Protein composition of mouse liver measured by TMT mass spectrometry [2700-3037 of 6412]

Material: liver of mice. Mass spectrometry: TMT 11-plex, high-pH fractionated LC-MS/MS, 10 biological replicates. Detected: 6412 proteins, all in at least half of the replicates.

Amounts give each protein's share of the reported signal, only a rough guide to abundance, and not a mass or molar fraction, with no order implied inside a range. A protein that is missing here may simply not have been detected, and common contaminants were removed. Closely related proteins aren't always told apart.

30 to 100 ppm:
* Abcd1 ATP-binding cassette sub-family D member 1
* Abhd3 Phospholipase ABHD3
* Abraxas2 BRISC complex subunit Abraxas 2
* Acot11 Acyl-coenzyme A thioesterase 11
* Actr10 Actin-related protein 10
* Ada Adenosine deaminase
* Ado 2-aminoethanethiol dioxygenase
* Agt Angiotensinogen
* Ahsa2 Activator of 90 kDa heat shock protein ATPase homolog 2
* Ambp Protein AMBP
* Amy1 Alpha-amylase 1
* Angptl3 Angiopoietin-related protein 3
* Ankhd1 Ankyrin repeat and KH domain-containing 1
* Ap1s1 AP-1 complex subunit sigma-1A
* Ap2s1 AP-2 complex subunit sigma
* Apip Methylthioribulose-1-phosphate dehydratase
* Appl2 Uncharacterized protein
* Arap1 Arf-GAP with Rho-GAP domain, ANK repeat and PH domain-containing protein 1
* Arfgap1 ADP-ribosylation factor GTPase-activating protein 1
* Arhgef7 Rho guanine nucleotide exchange factor 7
* Armc10 Armadillo repeat-containing protein 10
* Arsb Arylsulfatase B
* Ascc2 Activating signal cointegrator 1 complex subunit 2
* Asgr2 Asialoglycoprotein receptor 2
* Atp6v0a1 V-type proton ATPase 116 kDa subunit a 1
* Atp6v1d V-type proton ATPase subunit D
* Atpif1 ATPase inhibitor, mitochondrial
* Atxn10 Ataxin-10
* Babam1 BRISC and BRCA1-A complex member 1
* Babam2 BRISC and BRCA1-A complex member 2
* Bola3 BolA-like protein 3
* Brap BRCA1-associated protein
* Brd4 Bromodomain-containing protein 4
* Btd Biotinidase
* Ca8 Carbonic anhydrase-related protein
* Camk2d Calcium/calmodulin-dependent protein kinase type II subunit delta
* Capns1 Calpain small subunit 1
* Carm1 Histone-arginine methyltransferase CARM1
* Cbx5 Chromobox protein homolog 5
* Ccdc124 Coiled-coil domain-containing protein 124
* Cd1d1 Antigen-presenting glycoprotein CD1d1
* Chmp2a Charged multivesicular body protein 2a
* Clasp1 CLIP-associating protein 1
* Cnp 2',3'-cyclic-nucleotide 3'-phosphodiesterase
* Coa3 Cytochrome c oxidase assembly factor 3 homolog, mitochondrial
* Cox6a1 Cytochrome c oxidase subunit 6A, mitochondrial
* Cox7c Cytochrome c oxidase subunit 7C, mitochondrial
* Cpped1 Serine/threonine-protein phosphatase CPPED1
* Cpsf7 Cleavage and polyadenylation specificity factor subunit 7
* Creld1 Cysteine-rich with EGF-like domains 1
* Csrp1 Cysteine and glycine-rich protein 1
* Ctr9 RNA polymerase-associated protein CTR9 homolog
* Ctsl Uncharacterized protein
* Cwf19l1 CWF19-like protein 1
* Cyp4f13 Cytochrome P450 CYP4F13
* Dab2 Disabled homolog 2
* Dcakd Dephospho-CoA kinase domain-containing protein
* Ddx27 Probable ATP-dependent RNA helicase DDX27
* Dennd10 DENN domain-containing protein 10
* Denr Density-regulated protein
* Dhrs7b Dehydrogenase/reductase SDR family member 7B
* Dnajc10 DnaJ homolog subfamily C member 10
* Dpm1 Dolichol-phosphate mannosyltransferase subunit 1
* Dpysl3 Dihydropyrimidinase-related protein 3
* Dync1li2 Cytoplasmic dynein 1 light intermediate chain 2
* Eif1ax Eukaryotic translation initiation factor 1A, X-chromosomal
* Eif2b1 Eukaryotic translation initiation factor 2B, subunit 1 (Alpha)
* Eif2b5 Translation initiation factor eIF2B subunit epsilon
* Eloa Elongin-A
* Epb42 Protein 4.2
* Epm2aip1 EPM2A-interacting protein 1
* Ermp1 Endoplasmic reticulum metallopeptidase 1
* Ero1a ERO1-like protein alpha
* F9 Coagulation factor IX
* Fads2 Acyl-CoA 6-desaturase
* Faf1 FAS-associated factor 1
* Fam107b Protein FAM107B
* Fam234a Protein FAM234A
* Fam83h Protein FAM83H
* Fbxo3 F-box only protein 3
* Fdft1 Squalene synthase
* Fip1l1 Pre-mRNA 3'-end-processing factor FIP1
* Fn3krp Ketosamine-3-kinase
* Galk2 Uncharacterized protein
* Galns N-acetylgalactosamine-6-sulfatase
* Galt Galactose-1-phosphate uridylyltransferase
* Gar1 H/ACA ribonucleoprotein complex subunit
* Gatm Glycine amidinotransferase, mitochondrial
* Gbp7 Guanylate-binding protein 7
* Gcc1 GRIP and coiled-coil domain-containing protein 1
* Ggct Gamma-glutamylcyclotransferase
* Ggt5 Glutathione hydrolase 5 proenzyme
* Gm20521 Predicted gene 20521
* Gm21992 Predicted gene 21992
* Gm4788 Predicted gene 4788
* Gmfb Glia maturation factor beta
* Gpc4 Glypican-4
* Gpx3 Glutathione peroxidase 3
* Gucy1b1 Guanylate cyclase soluble subunit beta-1
* H1-1 Histone H1.1
* H2-Q10 H-2 class I histocompatibility antigen, Q10 alpha chain
* Hdac6 Histone deacetylase
* Heatr5b HEAT repeat-containing protein 5B
* Hist1h1d H15 domain-containing protein
* Hm13 Signal peptide peptidase
* Hpcal1 Hippocalcin-like protein 1
* Hsd17b7 3-keto-steroid reductase/17-beta-hydroxysteroid dehydrogenase 7
* Hspa13 Heat shock 70 kDa protein 13
* Ibtk Inhibitor of Bruton tyrosine kinase
* Idnk Probable gluconokinase
* Igbp1 Immunoglobulin-binding protein 1
* IntS13 Integrator complex subunit 13
* Iqsec1 IQ motif and SEC7 domain-containing protein 1
* Itga9 Integrin alpha-9
* Itprid2 Protein ITPRID2
* Ivns1abp Influenza virus NS1A-binding protein homolog
* Iws1 Protein IWS1 homolog
* Klhdc4 Kelch domain containing 4, isoform CRA_a
* Kng2 Kininogen 2
* L3hypdh Trans-L-3-hydroxyproline dehydratase
* Lamp2 Lysosome-associated membrane glycoprotein 2
* Lclat1 Lclat1 protein
* Lcmt1 Leucine carboxyl methyltransferase 1
* Ldhb L-lactate dehydrogenase B chain
* Lgals1 Galectin-1
* Lgals3 Galectin-3
* Lgmn Legumain
* Lin7a Protein lin-7 homolog A
* Lrrfip2 Leucine-rich repeat flightless-interacting protein 2
* Lsg1 Large subunit GTPase 1 homolog
* Lsm7 U6 snRNA-associated Sm-like protein LSm7
* Lyrm4 LYR motif-containing protein 4
* Lzic Protein LZIC
* Magi1 Membrane-associated guanylate kinase, WW and PDZ domain-containing protein 1
* Magi3 Membrane associated guanylate kinase, WW and PDZ domain containing 3, isoform CRA_a
* Map2k4 Uncharacterized protein
* Mapk1 Mitogen-activated protein kinase 1
* Mbd2 Methyl-CpG-binding domain protein 2
* Mbl1 Mannose-binding protein A
* Mcee Methylmalonyl-CoA epimerase, mitochondrial
* Mcur1 Mitochondrial calcium uniporter regulator 1
* Met Hepatocyte growth factor receptor
* Mettl27 Methyltransferase domain-containing protein
* Mien1 Migration and invasion enhancer 1
* Miga2 Mitoguardin 2
* Mospd2 Motile sperm domain-containing protein 2
* Mpdz Mpdz protein
* Mrpl19 Large ribosomal subunit protein bL19m
* Mrpl2 Large ribosomal subunit protein uL2m
* Mrpl21 Large ribosomal subunit protein bL21m
* Mrpl47 Large ribosomal subunit protein uL29m
* Mrpl49 Large ribosomal subunit protein mL49
* Mrpl57 Large ribosomal subunit protein mL63
* Mrps17 Small ribosomal subunit protein uS17m
* Mrps18a 28S ribosomal protein S18a, mitochondrial
* Mrps25 Small ribosomal subunit protein mS25
* Mrps7 Small ribosomal subunit protein uS7m
* Mtch1 Mitochondrial carrier homolog 1
* Mtif3 Mitochondrial translational initiation factor 3
* Mtmr1 Myotubularin-related protein 1
* Mtss1 MKIAA0429 protein
* Nap1l1 Nucleosome assembly protein 1-like 1
* Ncbp1 Nuclear cap-binding protein subunit 1
* Ndufb6 NADH dehydrogenase [ubiquinone] 1 beta subcomplex subunit 6
* Ndufc2 NADH dehydrogenase [ubiquinone] 1 subunit C2
* Nectin2 Nectin-2
* Nfia Nuclear factor 1 A-type
* Nfu1 NFU1 iron-sulfur cluster scaffold homolog, mitochondrial
* Nid2 Nidogen-2
* Nmd3 60S ribosomal export protein NMD3
* Nme3 Nucleoside diphosphate kinase 3
* Nop14 Nucleolar protein 14
* Nop16 Nucleolar protein 16
* Npc1 NPC intracellular cholesterol transporter 1
* Nt5e 5' nucleotidase, ecto
* Nubpl Iron-sulfur cluster transfer protein NUBPL
* Nufip2 FMR1-interacting protein NUFIP2
* Nup107 Nucleoporin 107
* Oard1 Uncharacterized protein
* Ociad1 OCIA domain-containing protein 1
* Odr4 Protein odr-4 homolog
* Oga Protein O-GlcNAcase
* Ogfr Opioid growth factor receptor
* Otulin Ubiquitin thioesterase otulin
* Oxr1 Oxidation resistance protein 1
* Pam16 Mitochondrial import inner membrane translocase subunit TIM16
* Pank4 4'-phosphopantetheine phosphatase
* Parn Poly(A)-specific ribonuclease PARN
* Pde3b cGMP-inhibited 3',5'-cyclic phosphodiesterase 3B
* Pex11a Uncharacterized protein
* Phlda1 Pleckstrin homology-like domain family A member 1
* Phldb2 Pleckstrin homology-like domain family B member 2
* Pi4k2a Phosphatidylinositol 4-kinase type 2-alpha
* Pigs Uncharacterized protein
* Pigt Uncharacterized protein
* Pik3c3 Phosphatidylinositol 3-kinase catalytic subunit type 3
* Pik3r1 Phosphatidylinositol 3-kinase regulatory subunit alpha
* Pip4k2c Phosphatidylinositol 5-phosphate 4-kinase type-2 gamma
* Pitpnc1 Cytoplasmic phosphatidylinositol transfer protein 1
* Pkn2 Serine/threonine-protein kinase N2
* Pla2g12b Group XIIB phospholipase A2-like protein
* Plcb1 1-phosphatidylinositol 4,5-bisphosphate phosphodiesterase beta-1
* Plrg1 Pleiotropic regulator 1
* Pml Promyelocytic leukemia
* Pmvk Phosphomevalonate kinase
* Polb DNA polymerase beta
* Poldip3 MKIAA1649 protein
* Ppfibp2 Liprin-beta-2
* Ppig Peptidyl-prolyl cis-trans isomerase G
* Ppp1r10 Serine/threonine-protein phosphatase 1 regulatory subunit 10
* Ppp1r12c Protein phosphatase 1 regulatory subunit 12C
* Ppp2r5e Serine/threonine-protein phosphatase 2A 56 kDa regulatory subunit epsilon isoform
* Ppp4r2 Serine/threonine-protein phosphatase 4 regulatory subunit 2
* Prcp Lysosomal Pro-X carboxypeptidase
* Prorp Mitochondrial ribonuclease P catalytic subunit
* Prox1 Prospero homeobox protein 1
* Psme3ip1 PSME3-interacting protein
* Psmf1 Uncharacterized protein
* Ptgr1 Prostaglandin reductase 1
* Ptp4a2 Protein tyrosine phosphatase type IVA 2
* Ptprf Receptor-type tyrosine-protein phosphatase F
* Pum3 Pumilio homolog 3
* Pwp1 Periodic tryptophan protein 1 homolog
* Pxmp4 Peroxisomal membrane protein 4
* Pym1 Partner of Y14 and mago
* Q3UE11 Procollagen-lysine,2-oxoglutarate 5-dioxygenase 1
* Q5EBG8 Uncharacterized protein C1orf50 homolog
* Q8WUR0 Protein C19orf12 homolog
* Q91WE4 UPF0729 protein C18orf32 homolog
* Rab12 Ras-related protein Rab-12
* Rab17 Ras-related protein Rab-17
* Rab6a Ras-related protein Rab-6A
* Rabgap1l Rab GTPase-activating protein 1-like
* Rad21 Uncharacterized protein
* Ranbp10 Ran-binding protein 10
* Ranbp3 Ran-binding protein 3
* Rbks Ribokinase
* Rbm22 Pre-mRNA-splicing factor RBM22
* Rbm26 RNA-binding protein 26
* Rbm28 RNA-binding protein 28
* Rdh13 Retinol dehydrogenase 13
* Rela Transcription factor p65
* Reps1 RalBP1-associated Eps domain-containing protein 1
* Rgl3 Ral guanine nucleotide dissociation stimulator-like 3
* Rheb GTP-binding protein Rheb
* Rnaset2b Ribonuclease T2B
* Rnf40 E3 ubiquitin-protein ligase BRE1B
* Rnmt mRNA cap guanine-N(7) methyltransferase
* Rpa1 Replication protein A subunit
* Rpe Ribulose-phosphate 3-epimerase
* Rpl37 Large ribosomal subunit protein eL37
* Rprd1b Regulation of nuclear pre-mRNA domain-containing protein 1B
* Rptor Regulatory-associated protein of mTOR
* Rpusd3 Mitochondrial mRNA pseudouridine synthase Rpusd3
* Rraga Ras-related GTP-binding protein A
* Rras Ras-related protein R-Ras
* Rras2 Ras-related protein R-Ras2
* Rrp12 RRP12-like protein
* Rsl1d1 Ribosomal L1 domain-containing protein 1
* Rtca Uncharacterized protein
* Rwdd1 RWD domain-containing protein 1
* Sars2 Serine--tRNA ligase, mitochondrial
* Sat2 Thialysine N-epsilon-acetyltransferase
* Sdr42e1 Short-chain dehydrogenase/reductase family 42E member 1
* Sdsl Serine dehydratase-like
* Sec61b Protein transport protein Sec61 subunit beta
* Sel1l MKIAA4137 protein
* Sephs1 Selenide, water dikinase 1
* Serpina3n Serine (Or cysteine) peptidase inhibitor, clade A, member 3N, isoform CRA_a
* Serpina6 Corticosteroid-binding globulin
* Sfxn5 Sideroflexin-5
* Shoc2 Leucine-rich repeat protein SHOC-2
* Sirt5 NAD-dependent protein deacylase sirtuin-5, mitochondrial
* Slc10a1 Hepatic sodium/bile acid cotransporter
* Slc16a1 Uncharacterized protein
* Slc25a32 Solute carrier family 25 member 32
* Slc25a4 ADP/ATP translocase 1
* Slc33a1 Acetyl-coenzyme A transporter 1
* Slc4a1ap Solute carrier family 4 (anion exchanger), member 1, adaptor protein
* Slirp RIKEN cDNA 1810035L17, isoform CRA_a
* Snca Alpha-synuclein
* Snf8 Vacuolar-sorting protein SNF8
* Srsf11 Serine/arginine-rich-splicing factor 11
* Srsf2 Uncharacterized protein
* Srsf6 Serine/arginine-rich splicing factor 6
* Stab1 Stabilin-1
* Stard5 StAR-related lipid transfer protein 5
* Stat6 Signal transducer and transcription activator 6
* Stk24 Serine/threonine-protein kinase 24
* Stx12 Uncharacterized protein
* Stxbp2 Syntaxin binding protein 2, isoform CRA_e
* Tap2 Antigen peptide transporter 2
* Tars3 Threonine--tRNA ligase 2, cytoplasmic
* Tbl1x F-box-like/WD repeat-containing protein TBL1X
* Tcea3 Transcription elongation factor A protein 3
* Tcf25 Ribosome quality control complex subunit TCF25
* Tefm Transcription elongation factor, mitochondrial
* Tfb1m Dimethyladenosine transferase 1, mitochondrial
* Thoc3 THO complex subunit 3
* Thyn1 Thymocyte nuclear protein 1
* Timm8b Mitochondrial import inner membrane translocase subunit Tim8 B
* Timm9 Mitochondrial import inner membrane translocase subunit Tim9
* Tmem135 Transmembrane protein 135
* Tmx2 Thioredoxin-related transmembrane protein 2
* Tnpo3 Transportin-3
* Tollip Toll-interacting protein
* Tom1l1 Jerry protein
* Tomm34 Mitochondrial import receptor subunit TOM34
* Trappc12 Uncharacterized protein
* Triobp TRIO and F-actin-binding protein
* Tstd1 Thiosulfate sulfurtransferase (rhodanese)-like domain-containing 1
* Tubb5 Tubulin beta-5 chain
* Txlng Gamma-taxilin
* Tymp Thymidine phosphorylase
* Uba5 Ubiquitin-like modifier-activating enzyme 5
* Uba7 Ubiquitin-like modifier-activating enzyme 7
* Ube2h Ubiquitin-conjugating enzyme E2 H
* Ube3c Ubiquitin-protein ligase E3C
* Ubr3 E3 ubiquitin-protein ligase UBR3
* Ubr5 E3 ubiquitin-protein ligase UBR5
* Uqcrh Cytochrome b-c1 complex subunit 6, mitochondrial
* Usp8 Ubiquitin carboxyl-terminal hydrolase 8
* Vamp7 Vesicle-associated membrane protein 7
* Vps53 Uncharacterized protein
* Vrk1 Serine/threonine-protein kinase VRK1
* Wapl Wings apart-like protein homolog
* Wbp2 Uncharacterized protein
* Wdr26 WD repeat-containing protein 26
* Wdr48 WD repeat-containing protein 48
* Wnk1 Serine/threonine-protein kinase WNK1
* Xpot Exportin-T
* Ylpm1 YLP motif-containing protein 1
* Zbtb20 Zinc finger and BTB domain-containing protein 20
* Zc3h11a Zinc finger CCCH domain-containing protein 11A
* Zc3h14 Zinc finger CCCH domain-containing protein 14
* Zhx2 Uncharacterized protein
* Zhx3 Zinc fingers and homeoboxes 3
* Zpr1 Zinc finger protein ZPR1